== Proteins of wild-type Arabidopsis thaliana seedling roots [1-193 of 4832] ==

Roots were cut from 14-day-old wild-type (Col-0) Arabidopsis thaliana seedlings grown on agar-like MS Gelzan plates and flash-frozen. Whole-tissue protein extracts were briefly run into an SDS gel, digested in-gel with trypsin and measured by label-free LC-MS/MS.

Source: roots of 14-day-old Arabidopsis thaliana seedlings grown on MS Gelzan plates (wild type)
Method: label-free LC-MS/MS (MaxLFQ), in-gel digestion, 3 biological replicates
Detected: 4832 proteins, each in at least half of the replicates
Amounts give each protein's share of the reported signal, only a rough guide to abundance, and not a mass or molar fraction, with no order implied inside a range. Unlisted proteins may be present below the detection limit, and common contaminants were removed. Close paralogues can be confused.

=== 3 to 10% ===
symbol	protein
GAPC2	Glyceraldehyde-3-phosphate dehydrogenase GAPC2, cytosolic

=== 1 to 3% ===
symbol	protein
At1g07920	Elongation factor 1-alpha
BGLU23	Beta-glucosidase 23
MS1	5-methyltetrahydropteroyltriglutamate--homocysteine methyltransferase 1

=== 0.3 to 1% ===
gene	protein name
AAC1	ADP,ATP carrier protein 1, mitochondrial
AAC2	ADP,ATP carrier protein 2, mitochondrial
ACT7	Actin-7
ANN1	Annexin D1
At1g78850	EP1-like glycoprotein 3
At5g08670	ATP synthase subunit beta-1, mitochondrial
ATPA	ATP synthase subunit alpha, mitochondrial
BFRUCT3	Acid beta-fructofuranosidase 3, vacuolar
BIP2	Heat shock 70 kDa protein BIP2
CAT3	Catalase-3
CICDH	Cytosolic isocitrate dehydrogenase [NADP]
ENO2	Bifunctional enolase 2/transcriptional activator
FBA8	Fructose-bisphosphate aldolase 8, cytosolic
GLX1	Lactoylglutathione lyase GLX1
H2B	Histone H2B.6
HSP70-3	Heat shock 70 kDa protein 3
HSP90-4	Heat shock protein 90-4
JAL34	Jacalin-related lectin 34
LOS1	Elongation factor 2
MDH1	Malate dehydrogenase 1, cytoplasmic
METK3	S-adenosylmethionine synthase 3
MLP328	MLP-like protein 328
NSP1	Thiohydroximate-O-sulfate sulfur/sulfate-lyase (nitrile-forming) NSP1
PPC3	Phosphoenolpyruvate carboxylase 3
PXM16	Insulin-degrading enzyme-like 1, peroxisomal
RGP1	UDP-arabinopyranose mutase 1
RPL5B	Large ribosomal subunit protein uL18y
RPS16A	Small ribosomal subunit protein uS9z
RPS4A	Small ribosomal subunit protein eS4z
RPS8A	Small ribosomal subunit protein eS8z
RPSaA	Small ribosomal subunit protein uS2z
SAHH1	Adenosylhomocysteinase 1
VHA-A	V-type proton ATPase catalytic subunit A
VHA-B1	V-type proton ATPase subunit B1

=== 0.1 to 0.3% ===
gene	protein
ACO3	Aconitate hydratase 3, mitochondrial
ACT2	Actin-2
ADK1	Adenosine kinase 1
AGP31	Non-classical arabinogalactan protein 31
AHA2	ATPase 2, plasma membrane-type
APA1	Aspartic proteinase A1
APX1	L-ascorbate peroxidase 1, cytosolic
ARP1	Large ribosomal subunit protein uL3z
At1g07660	Histone H4
At1g08880	Probable histone H2AXa
At1g09640	Probable elongation factor 1-gamma 1
At1g30230	Elongation factor 1-delta 1
At1g53240	Malate dehydrogenase 1, mitochondrial
At1g57720	Probable elongation factor 1-gamma 2
At1g58270	Expressed protein
At2g31390	Probable fructokinase-1
At2g44790	Uclacyanin-2
At3g19440	RNA pseudouridine synthase 4, mitochondrial
At3g20370	TRAF-like family protein
At3g22850	(thale cress) hypothetical protein
At3g24170	Glutathione reductase, cytosolic
At3g58610	Ketol-acid reductoisomerase, chloroplastic
At4g16260	Probable glucan endo-1,3-beta-glucosidase At4g16260
At4g19880	Uncharacterized protein At4g19880
At5g07030	Peptidase A1 domain-containing protein
At5g26280	AT5g26280/T19G15_130
AXS2	UDP-D-apiose/UDP-D-xylose synthase 2
BGLU21	Beta-glucosidase 21
CAC2	Biotin carboxylase, chloroplastic
CAD4	Cinnamyl alcohol dehydrogenase 4
CCT3	T-complex protein 1 subunit gamma
CDC48A	Cell division control protein 48 homolog A
CHC1	Clathrin heavy chain 1
CNX1	Calnexin homolog 1
CYC1-1	Cytochrome c1 1, heme protein, mitochondrial
CYP18-4	Peptidyl-prolyl cis-trans isomerase CYP18-4
CYP73A5	Trans-cinnamate 4-monooxygenase
DJ1A	Protein DJ-1 homolog A
DOX1	Alpha-dioxygenase 1
EIF4A1	Eukaryotic initiation factor 4A-1
ELF5A-2	Eukaryotic translation initiation factor 5A-2
FBA3	Fructose-bisphosphate aldolase 3, chloroplastic
GAD1	Glutamate decarboxylase 1
GAPC1	Glyceraldehyde-3-phosphate dehydrogenase GAPC1, cytosolic
GAPCP1	Glyceraldehyde-3-phosphate dehydrogenase GAPCP1, chloroplastic
GDH2	Glutamate dehydrogenase 2
GLL22	GDSL esterase/lipase 22
GLN1-1	Glutamine synthetase cytosolic isozyme 1-1
GLN1-3	Glutamine synthetase cytosolic isozyme 1-3
GRF1	14-3-3-like protein GF14 chi
GRF3	14-3-3-like protein GF14 psi
GSM2	Glc-hypersensitive mutant 2, transaldolase 2
GSTF2	Glutathione S-transferase F2
GSTF8	Glutathione S-transferase F8, chloroplastic
GSTF9	Glutathione S-transferase F9
GSTU19	Glutathione S-transferase U19
HSP70-1	Heat shock 70 kDa protein 1
HSP70-14	Heat shock 70 kDa protein 14
HSP70-6	Heat shock 70 kDa protein 6, chloroplastic
HSP70-9	Heat shock 70 kDa protein 9, mitochondrial
HSP90-7	Endoplasmin homolog
JAL33	Jacalin-related lectin 33
JAL35	Jacalin-related lectin 35
MDAR2	Monodehydroascorbate reductase 2
MDAR5	Monodehydroascorbate reductase, chloroplastic/mitochondrial
METK4	S-adenosylmethionine synthase 4
MLP34	MLP-like protein 34
MS2	5-methyltetrahydropteroyltriglutamate--homocysteine methyltransferase 2
NADP-ME2	NADP-dependent malic enzyme 2
NAI2	TSA1-like protein
NIT3	Nitrilase 3
NTR2	Thioredoxin reductase 2
PAP26	Bifunctional purple acid phosphatase 26
PATL1	Patellin-1
PBP1	PYK10-binding protein 1
PDH2	Pyruvate dehydrogenase E1 component subunit beta-1, mitochondrial
PER32	Peroxidase 32
PER57	Peroxidase 57
PGDH1	D-3-phosphoglycerate dehydrogenase 1, chloroplastic
PGM1	2,3-bisphosphoglycerate-independent phosphoglycerate mutase 1
PIP2-1	Aquaporin PIP2-1
PIP2-2	Aquaporin PIP2-2
PLAT2	PLAT domain-containing protein 2
PLDALPHA1	Phospholipase D alpha 1
PME3	Pectinesterase/pectinesterase inhibitor 3
RACK1A	Small ribosomal subunit protein RACK1z
RAN1	GTP-binding nuclear protein Ran-1
rbcL	Ribulose bisphosphate carboxylase large chain
RBCS-1A	Ribulose bisphosphate carboxylase small subunit 1A, chloroplastic
RD21A	Cysteine proteinase RD21A
RD21B	Probable cysteine protease RD21B
RPL10A	Large ribosomal subunit protein uL16z
RPL11A	Large ribosomal subunit protein uL5z
RPL12A	Large ribosomal subunit protein uL11z
RPL13B	Large ribosomal subunit protein eL13z
RPL15A	Large ribosomal subunit protein eL15z
RPL18AB	Large ribosomal subunit protein eL20y
RPL18C	Large ribosomal subunit protein eL18x
RPL19A	Large ribosomal subunit protein eL19x
RPL21A	Large ribosomal subunit protein eL21z/eL21y
RPL24B	Large ribosomal subunit protein eL24y
RPL26A	Large ribosomal subunit protein uL24z
RPL27C	Large ribosomal subunit protein eL27x
RPL30C	Large ribosomal subunit protein eL30x
RPL32A	Large ribosomal subunit protein eL32z
RPL4A	Large ribosomal subunit protein uL4z
RPL6C	Large ribosomal subunit protein eL6x
RPL7AA	Large ribosomal subunit protein eL8z
RPL7B	Large ribosomal subunit protein uL30y
RPL8A	Large ribosomal subunit protein uL2z
RPL9B	Large ribosomal subunit protein uL6z/uL6y
RPS11C	Small ribosomal subunit protein uS17x
RPS14B	Small ribosomal subunit protein uS11y
RPS15A	Small ribosomal subunit protein uS19u
RPS15AA	Small ribosomal subunit protein uS8z/uS8w
RPS16B	Small ribosomal subunit protein uS9y
RPS18A	Small ribosomal subunit protein uS13z/uS13y/uS13x
RPS20B	Small ribosomal subunit protein uS10y
RPS24A	Small ribosomal subunit protein eS24z
RPS24B	Small ribosomal subunit protein eS24y
RPS25E	Small ribosomal subunit protein eS25w
RPS26C	Small ribosomal subunit protein eS26x
RPS27AA	Ubiquitin-ribosomal protein eS31z fusion protein
RPS27B	Small ribosomal subunit protein eS27y
RPS2A	Small ribosomal subunit protein uS5z
RPS3A	Small ribosomal subunit protein uS3z
RPS3AA	Small ribosomal subunit protein eS1z
RPS5B	Small ribosomal subunit protein uS7y
RPS6B	Small ribosomal subunit protein eS6y
RPS7C	Small ribosomal subunit protein eS7x
RPS9B	Small ribosomal subunit protein uS4z
SAM1	S-adenosylmethionine synthase 1
SAM2	S-adenosylmethionine synthase 2
SAP2	secreted aspartic protease 2
SHM4	Serine hydroxymethyltransferase 4
STR1	Thiosulfate/3-mercaptopyruvate sulfurtransferase 1, mitochondrial
TCTP1	Translationally-controlled tumor protein 1
TIF4A-2	Eukaryotic initiation factor 4A-2
TIP1-2	Aquaporin TIP1-2
TKL-1	Transketolase-1, chloroplastic
TRX3	Thioredoxin H3
TUA4	TORTIFOLIA 2, tubulin alpha-4 chain
TUB2	tubulin beta chain 2
TUBB4	Tubulin beta-4 chain
TUBB6	Tubulin beta-6 chain
TUBB7	Tubulin beta-7 chain
UGD4	UDP-glucose 6-dehydrogenase 4
UGP2	UTP--glucose-1-phosphate uridylyltransferase 2
VHA-E1	V-type proton ATPase subunit E1

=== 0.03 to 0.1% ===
gene	protein name
AVP1	Pyrophosphate-energized vacuolar membrane proton pump 1
BGLU22	Beta-glucosidase 22
DHAR1	Glutathione S-transferase DHAR1, mitochondrial
KIN7E	Kinesin-like protein KIN-7E
RPL23A	Large ribosomal subunit protein uL14x/uL14z/uL14y
RPL34B	Large ribosomal subunit protein eL34y

Besides glycolytic enzymes, translation factors and ribosomal proteins, the top includes the ER-body β-glucosidase BGLU23 (PYK10), the nitrile-specifier protein NSP1 and the jacalin lectin JAL34, parts of a defence system typical of Brassicaceae roots. Enzymes of the methionine and S-adenosylmethionine cycle (MS1, SAHH1, METK3) are also prominent. The light-harvesting protein LHCB2.2 is detected only at a trace level, as can happen in roots exposed to light on plates.